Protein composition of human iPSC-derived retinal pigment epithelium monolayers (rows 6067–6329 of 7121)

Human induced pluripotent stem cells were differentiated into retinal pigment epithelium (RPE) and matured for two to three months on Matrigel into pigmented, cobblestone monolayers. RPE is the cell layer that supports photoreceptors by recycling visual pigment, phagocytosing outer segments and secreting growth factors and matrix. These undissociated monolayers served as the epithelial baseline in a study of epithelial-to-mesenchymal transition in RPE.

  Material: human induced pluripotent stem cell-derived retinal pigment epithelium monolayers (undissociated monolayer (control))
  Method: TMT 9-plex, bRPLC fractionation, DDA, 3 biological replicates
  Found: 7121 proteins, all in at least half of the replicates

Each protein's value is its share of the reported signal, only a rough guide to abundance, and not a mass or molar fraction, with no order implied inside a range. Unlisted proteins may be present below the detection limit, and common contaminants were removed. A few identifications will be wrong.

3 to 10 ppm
  ABCC5 – ATP-binding cassette sub-family C member 5
  ABLIM2 – Actin-binding LIM protein 2
  AIG1 – Androgen-induced gene 1 protein
  ALG3 – Dol-P-Man:Man(5)GlcNAc(2)-PP-Dol alpha-1,3-mannosyltransferase
  ANGPTL7 – Angiopoietin-related protein 7
  ANK1 – Ankyrin-1
  ANKRD11 – Ankyrin repeat domain-containing protein 11
  ANKZF1 – tRNA endonuclease ANKZF1
  ANO8 – Anoctamin-8
  AP1S1 – AP-1 complex subunit sigma-1A
  AP5M1 – AP-5 complex subunit mu-1
  APTX – Aprataxin
  ARL2BP – ADP-ribosylation factor-like protein 2-binding protein
  ARMC6 – Armadillo repeat-containing protein 6
  ATAD3B – ATPase family AAA domain-containing protein 3B
  ATP2B3 – Plasma membrane calcium-transporting ATPase 3
  ATP7B – Copper-transporting ATPase 2
  ATRAID – All-trans retinoic acid-induced differentiation factor
  ATXN1L – Ataxin-1-like
  BCLAF3 – BCLAF1 and THRAP3 family member 3
  BDP1 – Transcription factor TFIIIB component B'' homolog
  BMAL1 – Basic helix-loop-helix ARNT-like protein 1
  BMP2K – BMP-2-inducible protein kinase
  BORCS6 – BLOC-1-related complex subunit 6
  BRD7 – Bromodomain-containing protein 7
  BRD8 – Bromodomain-containing protein 8
  C18orf21 – UPF0711 protein C18orf21
  C2CD2L – Phospholipid transfer protein C2CD2L
  C2orf76 – UPF0538 protein C2orf76
  C5orf22 – UPF0489 protein C5orf22
  CA3 – Carbonic anhydrase 3
  CACTIN – Splicing factor Cactin
  CAPS – Calcyphosin
  CASP8AP2 – CASP8-associated protein 2
  CCDC149 – Coiled-coil domain-containing protein 149
  CCDC186 – Coiled-coil domain-containing protein 186
  CCDC43 – Coiled-coil domain-containing protein 43
  CCM2 – Cerebral cavernous malformations 2 protein
  CDCA7L – Cell division cycle-associated 7-like protein
  CDK13 – Cyclin-dependent kinase 13
  CDO1 – Cysteine dioxygenase type 1
  CEP350 – Centrosome-associated protein 350
  CEP97 – Centrosomal protein of 97 kDa
  CERS5 – Ceramide synthase 5
  CKS1B – Cyclin-dependent kinases regulatory subunit 1
  CMPK2 – UMP-CMP kinase 2, mitochondrial
  CNTN3 – Contactin-3
  COL1A2 – Collagen alpha-2(I) chain
  COX11 – Cytochrome c oxidase assembly protein COX11, mitochondrial
  CPTP – Ceramide-1-phosphate transfer protein
  CPXM1 – Probable carboxypeptidase X1
  CRACDL – CRACD-like protein
  CRYAA – Alpha-crystallin A chain
  CSNK1E – Casein kinase I isoform epsilon
  CTBP2 – C-terminal-binding protein 2
  CTDNEP1 – CTD nuclear envelope phosphatase 1
  CTHRC1 – Collagen triple helix repeat-containing protein 1
  CXXC1 – CXXC-type zinc finger protein 1
  DCAF10 – DDB1- and CUL4-associated factor 10
  DENND2C/DENND2D – DENN domain-containing protein 2C
  DENND3 – DENN domain-containing protein 3
  DGKG – Diacylglycerol kinase gamma
  DIS3L – DIS3-like exonuclease 1
  DNAL1 – Dynein axonemal light chain 1
  DOP1A – Protein DOP1A
  DOP1B – Protein DOP1B
  DR1 – Protein Dr1
  DVL1/DVL1P1 – Segment polarity protein dishevelled homolog DVL-1
  EDRF1 – Erythroid differentiation-related factor 1
  ENO3 – Beta-enolase
  ENTPD4 – Ectonucleoside triphosphate diphosphohydrolase 4
  ENTR1 – Endosome-associated-trafficking regulator 1
  EYA3 – Protein phosphatase EYA3
  F3 – Tissue factor
  FAM76A – Protein FAM76A
  FAM76B – Protein FAM76B
  FANCI – Fanconi anemia group I protein
  FBLN1 – Fibulin-1
  FBRS – Probable fibrosin-1
  FBXW11 – F-box/WD repeat-containing protein 11
  FCHO1 – F-BAR domain only protein 1
  FEM1B – Protein fem-1 homolog B
  FILIP1 – Filamin-A-interacting protein 1
  FSAF1 – 40S small subunit processome assembly factor 1
  FXN – Frataxin, mitochondrial
  GAB2 – GRB2-associated-binding protein 2
  GGT5 – Glutathione hydrolase 5 proenzyme
  GTPBP10 – GTP-binding protein 10
  HDAC11 – Histone deacetylase 11
  HID1 – Protein HID1
  HOOK2 – Protein Hook homolog 2
  ICA1L – Islet cell autoantigen 1-like protein
  IFIT1 – Antiviral innate immune response effector IFIT1
  INO80 – Chromatin-remodeling ATPase INO80
  INPP5F – Phosphatidylinositide phosphatase SAC2
  IQSEC2 – IQ motif and SEC7 domain-containing protein 2
  IRAK2 – Interleukin-1 receptor-associated kinase-like 2
  ISG15 – Ubiquitin-like protein ISG15
  ISG20L2 – Interferon-stimulated 20 kDa exonuclease-like 2
  ITPKC – Inositol-trisphosphate 3-kinase C
  JTB – Protein JTB
  KATNIP – Katanin-interacting protein
  KCTD21 – BTB/POZ domain-containing protein KCTD21
  KDM3A – Lysine-specific demethylase 3A
  KHK – Ketohexokinase
  KIF11 – Kinesin-like protein KIF11
  KLC3 – Kinesin light chain 3
  KLHL11 – Kelch-like protein 11
  KNOP1 – Lysine-rich nucleolar protein 1
  KNTC1 – Kinetochore-associated protein 1
  LDHD – Probable D-lactate dehydrogenase, mitochondrial
  LETMD1 – LETM1 domain-containing protein 1
  LIMD2 – LIM domain-containing protein 2
  LIN54 – Protein lin-54 homolog
  LMTK2 – Serine/threonine-protein kinase LMTK2
  LRCH1 – Leucine-rich repeat and calponin homology domain-containing protein 1
  LRRN2 – Leucine-rich repeat neuronal protein 2
  LYRM2 – LYR motif-containing protein 2
  LZTS2/LZTS1 – Leucine zipper putative tumor suppressor 2
  MAGI2 – Membrane-associated guanylate kinase, WW and PDZ domain-containing protein 2
  MAP3K4 – Mitogen-activated protein kinase kinase kinase 4
  MAPK12/MAPK13 – Mitogen-activated protein kinase 12
  MAU2 – MAU2 chromatid cohesion factor homolog
  MBLAC1 – Metallo-beta-lactamase domain-containing protein 1
  MED23 – Mediator of RNA polymerase II transcription subunit 23
  MED25 – Mediator of RNA polymerase II transcription subunit 25
  MED6 – Mediator of RNA polymerase II transcription subunit 6
  MEN1 – Menin
  METTL1 – tRNA (guanine-N(7)-)-methyltransferase
  MGA – MAX gene-associated protein
  MGAT5 – Alpha-1,6-mannosylglycoprotein 6-beta-N-acetylglucosaminyltransferase A
  MIEF1 – Mitochondrial dynamics protein MIEF1
  MISP3 – Uncharacterized protein MISP3
  MLPH – Melanophilin
  MRPL18 – Large ribosomal subunit protein uL18m
  MRPL57 – Large ribosomal subunit protein mL63
  MRPS14 – Small ribosomal subunit protein uS14m
  MRPS16 – Small ribosomal subunit protein bS16m
  MTA3 – Metastasis-associated protein MTA3
  NCKIPSD – NCK-interacting protein with SH3 domain
  NCOA2 – Nuclear receptor coactivator 2
  NCOA7 – Nuclear receptor coactivator 7
  NETO2 – Neuropilin and tolloid-like protein 2
  NHERF2 – Na(+)/H(+) exchange regulatory cofactor NHE-RF2
  NKIRAS1 – NF-kappa-B inhibitor-interacting Ras-like protein 1
  NPM3 – Nucleoplasmin-3
  NPTX2 – Neuronal pentraxin-2
  NQO1 – NAD(P)H dehydrogenase [quinone] 1
  NR2C2AP – Nuclear receptor 2C2-associated protein
  NR2F2/NR2F1 – COUP transcription factor 2
  NSD1 – Histone-lysine N-methyltransferase, H3 lysine-36 specific
  NTHL1 – Endonuclease III-like protein 1
  NTN4 – Netrin-4
  NUP42 – Nucleoporin NUP42
  NXT1 – NTF2-related export protein 1
  ORAI1 – Calcium release-activated calcium channel protein 1
  PAG1 – Phosphoprotein associated with glycosphingolipid-enriched microdomains 1
  PAIP2 – Polyadenylate-binding protein-interacting protein 2
  PDE4D – 3',5'-cyclic-AMP phosphodiesterase 4D
  PDP1 – [Pyruvate dehydrogenase [acetyl-transferring]]-phosphatase 1, mitochondrial
  PDSS2 – All trans-polyprenyl-diphosphate synthase PDSS2
  PECR – Peroxisomal trans-2-enoyl-CoA reductase
  PIGK – GPI-anchor transamidase
  PIK3CB – Phosphatidylinositol 4,5-bisphosphate 3-kinase catalytic subunit beta isoform
  PJA2 – E3 ubiquitin-protein ligase Praja-2
  PKNOX2/PKNOX1 – Homeobox protein PKNOX2
  PLCXD3 – PI-PLC X domain-containing protein 3
  PLEKHA8 – Pleckstrin homology domain-containing family A member 8
  PMS1 – PMS1 protein homolog 1
  PNMA1 – Paraneoplastic antigen Ma1
  POLE3 – DNA polymerase epsilon subunit 3
  POLR1F – DNA-directed RNA polymerase I subunit RPA43
  PPP1R16A – Protein phosphatase 1 regulatory subunit 16A
  PPP1R3D – Protein phosphatase 1 regulatory subunit 3D
  PPP1R3E – Protein phosphatase 1 regulatory subunit 3E
  PPP3R1 – Calcineurin subunit B type 1
  PPP4R3B – Serine/threonine-protein phosphatase 4 regulatory subunit 3B
  PRKAR1B – cAMP-dependent protein kinase type I-beta regulatory subunit
  PRMT7 – Protein arginine N-methyltransferase 7
  PRPF18 – Pre-mRNA-splicing factor 18
  PRR14L – Protein PRR14L
  PRXL2B – Prostamide/prostaglandin F synthase
  PTPRE – Receptor-type tyrosine-protein phosphatase epsilon
  PUM2 – Pumilio homolog 2
  QSER1 – Glutamine and serine-rich protein 1
  RABAC1 – Prenylated Rab acceptor protein 1
  RAD1 – Cell cycle checkpoint protein RAD1
  RAP1GAP – Rap1 GTPase-activating protein 1
  RBIS – Ribosomal biogenesis factor
  RCE1 – CAAX prenyl protease 2
  RCOR3 – REST corepressor 3
  RHBDF1 – Inactive rhomboid protein 1
  RHPN1 – Rhophilin-1
  RIT1 – GTP-binding protein Rit1
  RNF181 – E3 ubiquitin-protein ligase RNF181
  RNF25 – E3 ubiquitin-protein ligase RNF25
  RPP14 – Ribonuclease P protein subunit p14
  RSL24D1 – Probable ribosome biogenesis protein RLP24
  SCUBE3 – Signal peptide, CUB and EGF-like domain-containing protein 3
  SDK2 – Protein sidekick-2
  SENP6 – Sentrin-specific protease 6
  SH2D5 – SH2 domain-containing protein 5
  SH3GL2 – Endophilin-A1
  SHB – SH2 domain-containing adapter protein B
  SLC1A4 – Neutral amino acid transporter A
  SLC25A21 – Mitochondrial 2-oxodicarboxylate carrier
  SLC35A5 – UDP-sugar transporter protein SLC35A5
  SLC35B4 – Nucleotide sugar transporter SLC35B4
  SLC35F2 – Solute carrier family 35 member F2
  SLC38A2 – Sodium-coupled neutral amino acid symporter 2
  SLC39A11 – Zinc transporter ZIP11
  SLU7 – Pre-mRNA-splicing factor SLU7
  SNRNP35 – U11/U12 small nuclear ribonucleoprotein 35 kDa protein
  SNRPF – Small nuclear ribonucleoprotein F
  SPATA31D1 – Spermatogenesis-associated protein 31D1
  STARD9 – StAR-related lipid transfer protein 9
  SUDS3 – Sin3 histone deacetylase corepressor complex component SDS3
  SV2A – Synaptic vesicle glycoprotein 2A
  SVIP – Small VCP/p97-interacting protein
  SYNGR2 – Synaptogyrin-2
  SYP – Synaptophysin
  TAB2 – TGF-beta-activated kinase 1 and MAP3K7-binding protein 2
  TAF5 – Transcription initiation factor TFIID subunit 5
  TAOK2 – Serine/threonine-protein kinase TAO2
  TARBP2 – RISC-loading complex subunit TARBP2
  TBKBP1 – TANK-binding kinase 1-binding protein 1
  TERF1 – Telomeric repeat-binding factor 1
  THADA – tRNA (32-2'-O)-methyltransferase regulator THADA
  TIMM8A – Mitochondrial import inner membrane translocase subunit Tim8 A
  TIMP1 – Metalloproteinase inhibitor 1
  TMEM160 – Transmembrane protein 160
  TMPPE – Transmembrane protein with metallophosphoesterase domain
  TNRC6A – Trinucleotide repeat-containing gene 6A protein
  TPCN2 – Two pore channel protein 2
  TRAPPC2B/TRAPPC2 – Trafficking protein particle complex subunit 2B
  TRIM3 – Tripartite motif-containing protein 3
  TRIM37 – E3 ubiquitin-protein ligase TRIM37
  TRIQK – Triple QxxK/R motif-containing protein
  TRMT61B – tRNA (adenine(58)-N(1))-methyltransferase, mitochondrial
  TRMU – Mitochondrial tRNA-specific 2-thiouridylase 1
  TRPV4 – Transient receptor potential cation channel subfamily V member 4
  TSEN34 – tRNA-splicing endonuclease subunit Sen34
  TSPAN13 – Tetraspanin-13
  UBE2A – Ubiquitin-conjugating enzyme E2 A
  UBE2D2 – Ubiquitin-conjugating enzyme E2 D2
  UBE2J1 – Ubiquitin-conjugating enzyme E2 J1
  UBE2T – Ubiquitin-conjugating enzyme E2 T
  USP53 – Ubiquitin carboxyl-terminal hydrolase 53
  WAC – WW domain-containing adapter protein with coiled-coil
  WDR17 – WD repeat-containing protein 17
  WDR73 – Integrator complex assembly factor WDR73
  WDTC1 – WD and tetratricopeptide repeats protein 1
  WWP1 – NEDD4-like E3 ubiquitin-protein ligase WWP1
  XPO6 – Exportin-6
  YJU2B – Probable splicing factor YJU2B
  YOD1 – Ubiquitin thioesterase OTU1
  YRDC – Threonylcarbamoyl-AMP synthase
  ZBTB4 – Zinc finger and BTB domain-containing protein 4
  ZFYVE19 – Abscission/NoCut checkpoint regulator
  ZNF148 – Zinc finger protein 148
  ZNF281 – Zinc finger protein 281
  ZNF787 – Zinc finger protein 787
  ZNF830 – Zinc finger protein 830